Title: Protein content of stage I human cervical cancer tumour tissue (rows 1–440 of 5731)

Tumour tissue was surgically removed from women with stage I cervical cancer who had not received chemotherapy or radiotherapy. Stage I means the cancer is still confined to the cervix. Nearly all cervical cancers are caused by persistent infection with high-risk human papillomavirus types, and most are squamous cell carcinomas. Whole-tissue lysates were digested with trypsin and measured by label-free data-independent acquisition mass spectrometry.

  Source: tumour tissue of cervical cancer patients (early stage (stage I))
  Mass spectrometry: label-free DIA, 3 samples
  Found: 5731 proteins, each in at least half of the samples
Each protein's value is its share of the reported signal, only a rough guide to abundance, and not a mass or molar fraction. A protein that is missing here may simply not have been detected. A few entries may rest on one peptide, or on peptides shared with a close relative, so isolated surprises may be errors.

Gene,Description,Share (%),Seen in
ALB,Albumin,6.8,3/3
ACTG1,"Actin, cytoplasmic 2",3.2,3/3
HBB,Hemoglobin subunit beta,2.6,3/3
HBA1,Hemoglobin subunit alpha,1.8,3/3
H2BC5/H2BC4/H2BC12/…,Histone H2B type 1-D,1.8,3/3
ACTA2,"Actin, aortic smooth muscle",1.5,3/3
HSPB1,Heat shock protein beta-1,1.3,3/3
KRT5,"Keratin, type II cytoskeletal 5",1.2,3/3
IGHG1,Immunoglobulin heavy constant gamma 1,1.1,3/3
H2AC20/H2AC14/H2AC7/…,Histone H2A type 2-C,0.82,3/3
GAPDH,Glyceraldehyde-3-phosphate dehydrogenase,0.81,3/3
KRT17,"Keratin, type I cytoskeletal 17",0.69,3/3
ANXA2,Annexin A2,0.65,3/3
EEF1A1,Elongation factor 1-alpha 1,0.63,3/3
IGLC2/IGLC3,Immunoglobulin lambda constant 2,0.62,3/3
VIM,Vimentin,0.6,3/3
PFN1,Profilin-1,0.59,3/3
H3C1,Histone H3.1,0.55,3/3
TUBA1B,Tubulin alpha-1B chain,0.53,3/3
PPIA,Peptidyl-prolyl cis-trans isomerase A,0.5,3/3
ENO1,Alpha-enolase,0.47,3/3
KRT19,"Keratin, type I cytoskeletal 19",0.46,3/3
GSTP1,Glutathione S-transferase P,0.45,3/3
SERPINB7,Serpin B7,0.45,3/3
TF,Serotransferrin,0.43,3/3
H4C1,Histone H4,0.43,3/3
PKM,Pyruvate kinase PKM,0.41,3/3
IGHG2,Immunoglobulin heavy constant gamma 2,0.41,3/3
DEFA3/DEFA1,Neutrophil defensin 3,0.4,3/3
DSC3,Desmocollin-3,0.38,3/3
FABP5,Fatty acid-binding protein 5,0.37,3/3
ALDOA,Fructose-bisphosphate aldolase A,0.36,3/3
APOA1,Apolipoprotein A-I,0.35,3/3
YWHAZ,14-3-3 protein zeta/delta,0.34,3/3
CFL1,Cofilin-1,0.34,3/3
TUBB4B,Tubulin beta-4B chain,0.33,3/3
COL1A1,Collagen alpha-1(I) chain,0.31,3/3
LGALS1,Galectin-1,0.3,3/3
MYL6,Myosin light polypeptide 6,0.3,3/3
TPI1,Triosephosphate isomerase,0.3,3/3
HSP90AA1,Heat shock protein HSP 90-alpha,0.3,3/3
S100A8,Protein S100-A8,0.3,3/3
KRT6B,"Keratin, type II cytoskeletal 6B",0.29,3/3
PRDX1,Peroxiredoxin-1,0.28,3/3
CALM2/CALM3/CALM1,Calmodulin-2,0.28,3/3
CALR,Calreticulin,0.28,3/3
LUM,Lumican,0.27,3/3
HNRNPA2B1,Heterogeneous nuclear ribonucleoproteins A2/B1,0.27,3/3
SERPINA1,Alpha-1-antitrypsin,0.26,3/3
RPS27A,Ubiquitin-ribosomal protein eS31 fusion protein,0.26,3/3
ENSG00000075624,,0.25,3/3
KRT8,"Keratin, type II cytoskeletal 8",0.25,3/3
ANXA5,Annexin A5,0.24,3/3
IGHA1,Immunoglobulin heavy constant alpha 1,0.23,3/3
COL1A2,Collagen alpha-2(I) chain,0.23,3/3
S100A11,Protein S100-A11,0.22,3/3
LDHA,L-lactate dehydrogenase A chain,0.22,3/3
HSPA8,Heat shock cognate 71 kDa protein,0.22,3/3
TUBB,Tubulin beta chain,0.21,3/3
HSPA5,Endoplasmic reticulum chaperone BiP,0.21,3/3
LMNA,Prelamin-A/C,0.2,3/3
PGK1,Phosphoglycerate kinase 1,0.19,3/3
TAGLN2,Transgelin-2,0.19,3/3
KRT13,"Keratin, type I cytoskeletal 13",0.19,3/3
TXN,Thioredoxin,0.19,3/3
AHNAK,Neuroblast differentiation-associated protein AHNAK,0.18,3/3
ATP5F1B,"ATP synthase F(1) complex subunit beta, mitochondrial",0.18,3/3
MIF,Macrophage migration inhibitory factor,0.18,3/3
TOMM20,Mitochondrial import receptor subunit TOM20 homolog,0.17,3/3
HSP90B1,Endoplasmin,0.17,3/3
CTSB,Cathepsin B,0.17,3/3
HPX,Hemopexin,0.16,3/3
KRT14,"Keratin, type I cytoskeletal 14",0.16,3/3
HSP90AB1,Heat shock protein HSP 90-beta,0.16,3/3
ENSG00000273213,,0.16,3/3
HNRNPK,Heterogeneous nuclear ribonucleoprotein K,0.16,3/3
YWHAE,14-3-3 protein epsilon,0.16,3/3
KRT6A,"Keratin, type II cytoskeletal 6A",0.15,3/3
ACTN1,Alpha-actinin-1,0.15,3/3
S100A10,Protein S100-A10,0.15,3/3
TKT,Transketolase,0.15,3/3
ENSG00000206172;gene=ENSG00000188536,,0.15,3/3
HSPA1B/HSPA1A,Heat shock 70 kDa protein 1B,0.14,3/3
ORM1,Alpha-1-acid glycoprotein 1,0.14,3/3
TAGLN,Transgelin,0.14,3/3
MYH9,Myosin-9,0.14,3/3
PRDX6,Peroxiredoxin-6,0.14,3/3
CSTB,Cystatin-B,0.13,3/3
COL3A1,Collagen alpha-1(III) chain,0.13,3/3
RBBP7,Histone-binding protein RBBP7,0.13,3/3
HNRNPC,Heterogeneous nuclear ribonucleoproteins C1/C2,0.13,3/3
ENSG00000011052,,0.13,3/3
TMSB10,Thymosin beta-10,0.13,3/3
OGN,Mimecan,0.13,3/3
B2M,Beta-2-microglobulin,0.13,3/3
ARHGDIA,Rho GDP-dissociation inhibitor 1,0.13,3/3
KRT15,"Keratin, type I cytoskeletal 15",0.13,3/3
PGAM1,Phosphoglycerate mutase 1,0.13,3/3
MRRF,"Ribosome-recycling factor, mitochondrial",0.13,3/3
H1-2,Histone H1.2,0.13,3/3
GSN,Gelsolin,0.13,3/3
KRT16,"Keratin, type I cytoskeletal 16",0.12,3/3
P4HB,Protein disulfide-isomerase,0.12,3/3
ATP5F1A,"ATP synthase F(1) complex subunit alpha, mitochondrial",0.12,3/3
FLNA,Filamin-A,0.12,3/3
SUMO2,Small ubiquitin-related modifier 2,0.12,3/3
CAPN1,Calpain-1 catalytic subunit,0.12,3/3
HNRNPA1,Heterogeneous nuclear ribonucleoprotein A1,0.11,3/3
ANXA1,Annexin A1,0.11,3/3
ENSG00000109107,,0.11,3/3
PDIA3,Protein disulfide-isomerase A3,0.11,3/3
ACTN4,Alpha-actinin-4,0.11,3/3
TPM4,Tropomyosin alpha-4 chain,0.11,3/3
LDHB,L-lactate dehydrogenase B chain,0.11,3/3
YWHAB,14-3-3 protein beta/alpha,0.11,3/3
MYH11,Myosin-11,0.1,3/3
CLIC1,Chloride intracellular channel protein 1,0.1,3/3
APOA2,Apolipoprotein A-II,0.1,3/3
ENSG00000167004,,0.1,3/3
PRDX5,"Peroxiredoxin-5, mitochondrial",0.1,3/3
ORM2,Alpha-1-acid glycoprotein 2,0.098,3/3
HNRNPD,Heterogeneous nuclear ribonucleoprotein D0,0.098,3/3
PSME1,Proteasome activator complex subunit 1,0.096,3/3
SLC25A4,ADP/ATP translocase 1,0.096,3/3
ENSG00000196754,,0.096,3/3
STOM,Stomatin,0.095,3/3
ENSG00000211897,,0.094,3/3
CTSD,Cathepsin D,0.093,3/3
HSPD1,"60 kDa heat shock protein, mitochondrial",0.092,3/3
HSPE1,"10 kDa heat shock protein, mitochondrial",0.092,3/3
S100A9,Protein S100-A9,0.092,3/3
H1-3,Histone H1.3,0.092,3/3
PTMS,Parathymosin,0.092,3/3
TLN1,Talin-1,0.092,3/3
RPS3,Small ribosomal subunit protein uS3,0.091,3/3
PCBP2,Poly(rC)-binding protein 2,0.091,3/3
GPI,Glucose-6-phosphate isomerase,0.09,3/3
LCP1,Plastin-2,0.088,3/3
HNRNPH1,Heterogeneous nuclear ribonucleoprotein H,0.087,3/3
VDAC2,Non-selective voltage-gated ion channel VDAC2,0.086,3/3
DES,Desmin,0.085,3/3
KLC1,Kinesin light chain 1,0.084,3/3
HLA-A,"HLA class I histocompatibility antigen, A alpha chain",0.084,3/3
IRF6,Interferon regulatory factor 6,0.084,3/3
CSRP1,Cysteine and glycine-rich protein 1,0.084,3/3
CANX,Calnexin,0.083,3/3
RPL12,Large ribosomal subunit protein uL11,0.083,3/3
MFAP2,Microfibrillar-associated protein 2,0.083,3/3
MDH2,"Malate dehydrogenase, mitochondrial",0.081,3/3
HNRNPM,Heterogeneous nuclear ribonucleoprotein M,0.081,3/3
PRDX4,Peroxiredoxin-4,0.08,3/3
PRDX2,Peroxiredoxin-2,0.08,3/3
CBR1,Carbonyl reductase [NADPH] 1,0.079,3/3
SLC25A5,ADP/ATP translocase 2,0.079,3/3
PDIA6,Protein disulfide-isomerase A6,0.079,3/3
AGR2,Anterior gradient protein 2 homolog,0.079,3/3
TUBB3,Tubulin beta-3 chain,0.078,3/3
WARS1,"Tryptophan--tRNA ligase, cytoplasmic",0.078,3/3
IWS1,Protein IWS1 homolog,0.078,3/3
CAP1,Adenylyl cyclase-associated protein 1,0.078,3/3
GC,Vitamin D-binding protein,0.078,3/3
VCP,Transitional endoplasmic reticulum ATPase,0.076,3/3
PEBP1,Phosphatidylethanolamine-binding protein 1,0.075,3/3
PARK7,Parkinson disease protein 7,0.075,3/3
RPLP1,Large ribosomal subunit protein P1,0.075,3/3
HMGB1,High mobility group protein B1,0.074,3/3
MUC5B,Mucin-5B,0.074,3/3
PPIB,Peptidyl-prolyl cis-trans isomerase B,0.074,3/3
PGD,"6-phosphogluconate dehydrogenase, decarboxylating",0.074,3/3
ENSG00000242076;gene=ENSG00000239975,,0.073,3/3
EEF2,Elongation factor 2,0.073,3/3
YWHAQ,14-3-3 protein theta,0.073,3/3
NCL,Nucleolin,0.073,3/3
ENSG00000270505;gene=ENSG00000281179,,0.072,3/3
GDI2,Rab GDP dissociation inhibitor beta,0.072,3/3
ENSG00000100138,,0.072,3/3
MSN,Moesin,0.071,3/3
ENSG00000167460,,0.071,3/3
VDAC1,Non-selective voltage-gated ion channel VDAC1,0.07,3/3
MDH1,"Malate dehydrogenase, cytoplasmic",0.07,3/3
RPLP2,Large ribosomal subunit protein P2,0.07,3/3
IGLL5,Immunoglobulin lambda-like polypeptide 5,0.069,3/3
KRT18,"Keratin, type I cytoskeletal 18",0.069,3/3
PCBP1,Poly(rC)-binding protein 1,0.068,3/3
H1-5,Histone H1.5,0.068,3/3
RPLP0,Large ribosomal subunit protein uL10,0.067,3/3
UBA1,Ubiquitin-like modifier-activating enzyme 1,0.067,3/3
CD9,CD9 antigen,0.067,3/3
MT2A,Metallothionein-2,0.067,3/3
SFN,14-3-3 protein sigma,0.067,3/3
SOD2,"Superoxide dismutase [Mn], mitochondrial",0.067,3/3
RDX,Radixin,0.066,3/3
TALDO1,Transaldolase,0.066,3/3
FGG,Fibrinogen gamma chain,0.065,3/3
ENSG00000137154,,0.065,3/3
EEF1D,Elongation factor 1-delta,0.065,3/3
SFPQ,"Splicing factor, proline- and glutamine-rich",0.065,3/3
PLEC,Plectin,0.065,3/3
HP,Haptoglobin,0.064,3/3
ENSG00000233276,,0.064,3/3
H1-4,Histone H1.4,0.064,3/3
STMN1,Stathmin,0.064,3/3
RAN,GTP-binding nuclear protein Ran,0.063,3/3
C3,Complement C3,0.063,3/3
FGB,Fibrinogen beta chain,0.062,3/3
CLTC,Clathrin heavy chain 1,0.062,3/3
HNRNPAB,Heterogeneous nuclear ribonucleoprotein A/B,0.062,3/3
LGALS3,Galectin-3,0.062,3/3
TPM3,Tropomyosin alpha-3 chain,0.062,3/3
RACK1,Small ribosomal subunit protein RACK1,0.061,3/3
CYCS,Cytochrome c,0.061,3/3
HNRNPU,Heterogeneous nuclear ribonucleoprotein U,0.061,3/3
HSPA9,"Stress-70 protein, mitochondrial",0.06,3/3
PRKCSH,Glucosidase 2 subunit beta,0.06,3/3
TYMP,Thymidine phosphorylase,0.06,3/3
CALML3,Calmodulin-like protein 3,0.06,3/3
GANAB,Neutral alpha-glucosidase AB,0.06,3/3
ENSG00000204525,,0.06,3/3
SOD1,Superoxide dismutase [Cu-Zn],0.059,3/3
ENSG00000225698,,0.059,3/3
RPS25,Small ribosomal subunit protein eS25,0.059,3/3
DCN,Decorin,0.058,3/3
TMPO,"Lamina-associated polypeptide 2, isoforms beta/gamma",0.058,3/3
TPM2,Tropomyosin beta chain,0.058,3/3
EIF4A1,Eukaryotic initiation factor 4A-I,0.058,3/3
RPL22,Large ribosomal subunit protein eL22,0.057,3/3
SPRR1A,Cornifin-A,0.057,3/3
RPL11,Large ribosomal subunit protein uL5,0.057,3/3
S100A6,Protein S100-A6,0.057,3/3
SERPINH1,Serpin H1,0.057,3/3
LMNB1,Lamin-B1,0.056,3/3
SRSF1,Serine/arginine-rich splicing factor 1,0.056,3/3
RPL30,Large ribosomal subunit protein eL30,0.056,3/3
KRT3,"Keratin, type II cytoskeletal 3",0.056,3/3
DDT,D-dopachrome decarboxylase,0.056,3/3
STAT1,Signal transducer and activator of transcription 1-alpha/beta,0.055,3/3
DDX39B,Spliceosome RNA helicase DDX39B,0.055,3/3
FGA,Fibrinogen alpha chain,0.055,3/3
IGHA2,Immunoglobulin heavy constant alpha 2,0.054,3/3
RPL7,Large ribosomal subunit protein uL30,0.054,3/3
C18orf63,Uncharacterized protein C18orf63,0.054,3/3
RPL7A,Large ribosomal subunit protein eL8,0.053,3/3
CAPZB,F-actin-capping protein subunit beta,0.053,3/3
LGALS7,Galectin-7,0.053,3/3
TXNDC5,Thioredoxin domain-containing protein 5,0.053,3/3
PHB1,Prohibitin 1,0.053,3/3
S100A4,Protein S100-A4,0.053,3/3
CAPG,Macrophage-capping protein,0.052,3/3
ACO2,"Aconitate hydratase, mitochondrial",0.052,3/3
RPSA,Small ribosomal subunit protein uS2,0.052,3/3
IDH1,Isocitrate dehydrogenase [NADP] cytoplasmic,0.052,3/3
SRSF3,Serine/arginine-rich splicing factor 3,0.052,3/3
ARHGDIB,Rho GDP-dissociation inhibitor 2,0.052,3/3
IQGAP1,Ras GTPase-activating-like protein IQGAP1,0.052,3/3
EEF1B2,Elongation factor 1-beta,0.051,3/3
ENSG00000147065,,0.051,3/3
COX5B,"Cytochrome c oxidase subunit 5B, mitochondrial",0.051,3/3
SET,Protein SET,0.051,3/3
FAHD1,"Oxaloacetate tautomerase FAHD1, mitochondrial",0.051,3/3
SERPINB3,Serpin B3,0.051,3/3
RPS5,Small ribosomal subunit protein uS7,0.05,3/3
RPS2,Small ribosomal subunit protein uS5,0.05,3/3
SRSF2,Serine/arginine-rich splicing factor 2,0.05,3/3
ACTR3,Actin-related protein 3,0.05,3/3
SND1,Staphylococcal nuclease domain-containing protein 1,0.049,3/3
APOH,Beta-2-glycoprotein 1,0.049,3/3
UBE2N,Ubiquitin-conjugating enzyme E2 N,0.049,3/3
ENSG00000242534,,0.049,3/3
PSAP,Prosaposin,0.049,3/3
CLIC5,Chloride intracellular channel protein 5,0.049,3/3
HNRNPA3,Heterogeneous nuclear ribonucleoprotein A3,0.049,3/3
EHD2,EH domain-containing protein 2,0.049,3/3
HBD,Hemoglobin subunit delta,0.048,3/3
ENSG00000140416,,0.048,3/3
ENSG00000112695,,0.048,3/3
RPS12,Small ribosomal subunit protein eS12,0.048,3/3
VCL,Vinculin,0.048,3/3
RPS19,Small ribosomal subunit protein eS19,0.047,3/3
TGM2,Protein-glutamine gamma-glutamyltransferase 2,0.047,3/3
DSTN,Destrin,0.047,3/3
CYB5R3,NADH-cytochrome b5 reductase 3,0.047,3/3
RABL3,Rab-like protein 3,0.046,3/3
GSTO1,Glutathione S-transferase omega-1,0.046,3/3
XRCC6,X-ray repair cross-complementing protein 6,0.045,3/3
FBLN1,Fibulin-1,0.045,3/3
MVP,Major vault protein,0.045,3/3
TPSAB1/TPSB2,Tryptase alpha/beta-1,0.045,3/3
SPTAN1,"Spectrin alpha chain, non-erythrocytic 1",0.045,3/3
ERH,Enhancer of rudimentary homolog,0.045,3/3
RAB1B,Ras-related protein Rab-1B,0.045,3/3
ANP32B,Acidic leucine-rich nuclear phosphoprotein 32 family member B,0.045,3/3
CAV1,Caveolin-1,0.045,3/3
IDH2,"Isocitrate dehydrogenase [NADP], mitochondrial",0.045,3/3
CCT8,T-complex protein 1 subunit theta,0.044,3/3
JUP,Junction plakoglobin,0.044,3/3
EZR,Ezrin,0.044,3/3
ATP5PD,"ATP synthase peripheral stalk subunit d, mitochondrial",0.044,3/3
RPS18,Small ribosomal subunit protein uS13,0.044,3/3
ENSG00000166710,,0.044,3/3
HLA-DRA,"HLA class II histocompatibility antigen, DR alpha chain",0.044,3/3
TTR,Transthyretin,0.043,3/3
BLVRB,Flavin reductase (NADPH),0.043,3/3
RPN1,Dolichyl-diphosphooligosaccharide--protein glycosyltransferase subunit 1,0.043,3/3
SLC25A3,Solute carrier family 25 member 3,0.043,3/3
RPL29,Large ribosomal subunit protein eL29,0.043,3/3
ILF2,Interleukin enhancer-binding factor 2,0.043,3/3
RPS14,Small ribosomal subunit protein uS11,0.043,3/3
SH3BGRL3,SH3 domain-binding glutamic acid-rich-like protein 3,0.043,3/3
SERPINB4,Serpin B4,0.042,3/3
PSMB4,Proteasome subunit beta type-4,0.042,3/3
STIP1,Stress-induced-phosphoprotein 1,0.042,3/3
GOT2,"Aspartate aminotransferase, mitochondrial",0.042,3/3
ENSG00000182492,,0.042,3/3
UBA6,Ubiquitin-like modifier-activating enzyme 6,0.042,3/3
ECHS1,"Enoyl-CoA hydratase, mitochondrial",0.042,3/3
COX6B1,Cytochrome c oxidase subunit 6B1,0.042,3/3
RPS6,Small ribosomal subunit protein eS6,0.042,3/3
RAB6A,Ras-related protein Rab-6A,0.042,3/3
YWHAG,14-3-3 protein gamma,0.042,3/3
IGHG4,Immunoglobulin heavy constant gamma 4,0.042,3/3
XRCC5,X-ray repair cross-complementing protein 5,0.041,3/3
C1QBP,"Complement component 1 Q subcomponent-binding protein, mitochondrial",0.041,3/3
ARF1,ADP-ribosylation factor 1,0.041,3/3
PSME2,Proteasome activator complex subunit 2,0.041,3/3
TRIM28,Transcription intermediary factor 1-beta,0.041,3/3
LASP1,LIM and SH3 domain protein 1,0.041,3/3
FUBP1,Far upstream element-binding protein 1,0.041,3/3
RPS16,Small ribosomal subunit protein uS9,0.041,3/3
ARHGEF11,Rho guanine nucleotide exchange factor 11,0.04,3/3
ENSG00000244255,,0.04,3/3
RAB11B,Ras-related protein Rab-11B,0.04,3/3
SPRR1B,Cornifin-B,0.04,2/3
FUNDC2,FUN14 domain-containing protein 2,0.04,3/3
TPT1,Translationally-controlled tumor protein,0.04,3/3
ADH5,Alcohol dehydrogenase class-3,0.039,3/3
CCT3,T-complex protein 1 subunit gamma,0.039,3/3
IGKV3D-11/IGKV3-11,Immunoglobulin kappa variable 3D-11,0.039,3/3
PA2G4,Proliferation-associated protein 2G4,0.039,3/3
AKR1A1,Aldo-keto reductase family 1 member A1,0.039,3/3
FN1,Fibronectin,0.039,3/3
ARF4,ADP-ribosylation factor 4,0.039,3/3
HNRNPR,Heterogeneous nuclear ribonucleoprotein R,0.039,3/3
PTMA,Prothymosin alpha,0.039,3/3
RNH1,Ribonuclease inhibitor,0.039,3/3
HDGF,Hepatoma-derived growth factor,0.039,3/3
CS,"Citrate synthase, mitochondrial",0.039,3/3
CYC1,"Cytochrome c1, heme protein, mitochondrial",0.038,3/3
CDC42,Cell division control protein 42 homolog,0.038,3/3
ANXA6,Annexin A6,0.038,3/3
MYL9,Myosin regulatory light polypeptide 9,0.038,3/3
RPL23,Large ribosomal subunit protein uL14,0.038,3/3
GBP1,Guanylate-binding protein 1,0.038,3/3
RANBP1,Ran-specific GTPase-activating protein,0.038,3/3
B3GALT6,"Beta-1,3-galactosyltransferase 6",0.037,3/3
ENSG00000131095,,0.037,3/3
RPL13,Large ribosomal subunit protein eL13,0.037,3/3
ENSG00000104824,,0.037,3/3
ASS1,Argininosuccinate synthase,0.037,3/3
ATP1A1,Sodium/potassium-transporting ATPase subunit alpha-1,0.037,3/3
RPL27A,Large ribosomal subunit protein uL15,0.037,3/3
CAPZA1,F-actin-capping protein subunit alpha-1,0.036,3/3
DYNLL2,"Dynein light chain 2, cytoplasmic",0.036,3/3
RHOC,Rho-related GTP-binding protein RhoC,0.036,3/3
EEF1G,Elongation factor 1-gamma,0.036,3/3
RPL3,Large ribosomal subunit protein uL3,0.036,3/3
KHSRP,Far upstream element-binding protein 2,0.036,3/3
RAB7A,Ras-related protein Rab-7a,0.036,3/3
ANXA4,Annexin A4,0.036,3/3
RBMX,"RNA-binding motif protein, X chromosome",0.035,3/3
ILF3,Interleukin enhancer-binding factor 3,0.035,3/3
NANS,N-acetylneuraminate-9-phosphate synthase,0.035,3/3
AHCY,Adenosylhomocysteinase,0.035,3/3
TM9SF4,Transmembrane 9 superfamily member 4,0.035,3/3
PSMA3,Proteasome subunit alpha type-3,0.035,3/3
PPP2CA,Serine/threonine-protein phosphatase 2A catalytic subunit alpha isoform,0.035,3/3
MAP4,Microtubule-associated protein 4,0.035,3/3
PLS3,Plastin-3,0.035,3/3
SNRPD3,Small nuclear ribonucleoprotein Sm D3,0.035,3/3
TUBA1C,Tubulin alpha-1C chain,0.035,3/3
PRDX3,"Thioredoxin-dependent peroxide reductase, mitochondrial",0.035,3/3
A1BG,Alpha-1B-glycoprotein,0.034,3/3
SERPINB5,Serpin B5,0.034,3/3
NACA,Nascent polypeptide-associated complex subunit alpha,0.034,3/3
CKAP4,Cytoskeleton-associated protein 4,0.034,3/3
NDRG1,Protein NDRG1,0.034,3/3
PRELP,Prolargin,0.034,3/3
APEX1,DNA repair nuclease/redox regulator APEX1,0.034,3/3
NPM1,Nucleophosmin,0.034,3/3
NONO,Non-POU domain-containing octamer-binding protein,0.034,3/3
CNDP2,Cytosolic non-specific dipeptidase,0.034,3/3
H2BC11/H2BC21/H2BC3/…,Histone H2B type 1-J,0.034,2/3
ACTR2,Actin-related protein 2,0.034,3/3
OSTC,Oligosaccharyltransferase complex subunit OSTC,0.034,3/3
TUFM,"Elongation factor Tu, mitochondrial",0.033,3/3
SUB1,Activated RNA polymerase II transcriptional coactivator p15,0.033,3/3
RPS13,Small ribosomal subunit protein uS15,0.033,3/3
ANP32A,Acidic leucine-rich nuclear phosphoprotein 32 family member A,0.033,3/3
NIPSNAP2,Protein NipSnap homolog 2,0.033,3/3
COL6A3,Collagen alpha-3(VI) chain,0.033,3/3
YWHAH,14-3-3 protein eta,0.033,3/3
RPS15A,Small ribosomal subunit protein uS8,0.033,3/3
TPP1,Tripeptidyl-peptidase 1,0.033,3/3
VDAC3,Non-selective voltage-gated ion channel VDAC3,0.033,3/3
RBP1,Retinol-binding protein 1,0.033,3/3
ARPC4,Actin-related protein 2/3 complex subunit 4,0.032,3/3
TUBB6,Tubulin beta-6 chain,0.032,3/3
ARPC2,Actin-related protein 2/3 complex subunit 2,0.032,3/3
CRIP2,Cysteine-rich protein 2,0.032,3/3
ST13,Hsc70-interacting protein,0.032,3/3
TXNDC17,Thioredoxin domain-containing protein 17,0.032,3/3
CTNNB1,Catenin beta-1,0.032,3/3
PCNA,Proliferating cell nuclear antigen,0.032,3/3
RAC1,Ras-related C3 botulinum toxin substrate 1,0.032,3/3
PPA1,Inorganic pyrophosphatase,0.032,3/3
TUBB2A,Tubulin beta-2A chain,0.032,3/3
ENSG00000170423,,0.032,3/3
HADHA,"Trifunctional enzyme subunit alpha, mitochondrial",0.032,3/3
FUS,RNA-binding protein FUS,0.032,3/3
PPP1CA,Serine/threonine-protein phosphatase PP1-alpha catalytic subunit,0.032,3/3
RPL13A,Large ribosomal subunit protein uL13,0.031,3/3
SERPINB1,Leukocyte elastase inhibitor,0.031,3/3
UQCRFS1,"Cytochrome b-c1 complex subunit Rieske, mitochondrial",0.031,3/3
FKBP1A,Peptidyl-prolyl cis-trans isomerase FKBP1A,0.031,3/3
RPL14,Large ribosomal subunit protein eL14,0.031,3/3
NUP54,Nucleoporin p54,0.031,3/3
PDIA4,Protein disulfide-isomerase A4,0.031,3/3
KRT7,"Keratin, type II cytoskeletal 7",0.031,3/3
DNAJB1,DnaJ homolog subfamily B member 1,0.031,3/3
EIF5A,Eukaryotic translation initiation factor 5A-1,0.031,3/3
PSMB1,Proteasome subunit beta type-1,0.031,3/3
A2M,Alpha-2-macroglobulin,0.031,3/3
MARCKS,Myristoylated alanine-rich C-kinase substrate,0.031,3/3
SQOR,"Sulfide:quinone oxidoreductase, mitochondrial",0.031,3/3
RAP1B,Ras-related protein Rap-1b,0.031,3/3
CAND1,Cullin-associated NEDD8-dissociated protein 1,0.031,3/3
PPP1R7,Protein phosphatase 1 regulatory subunit 7,0.031,3/3
MACROH2A1,Core histone macro-H2A.1,0.031,3/3
CKB,Creatine kinase B-type,0.031,3/3
KNG1,Kininogen-1,0.031,3/3
RTN4,Reticulon-4,0.03,3/3

Squamous epithelial proteins rank high: keratins 5, 17, 6B and 19, desmocollin-3 and serpin B7, as expected for a carcinoma arising from the cervical squamous epithelium. Smooth muscle actin, vimentin and type I collagen come from the surrounding stroma, and neutrophil defensins and S100-A8 point to infiltrating neutrophils. Albumin, haemoglobins, immunoglobulins and transferrin are among the most abundant entries, reflecting blood and plasma retained in the resected tissue.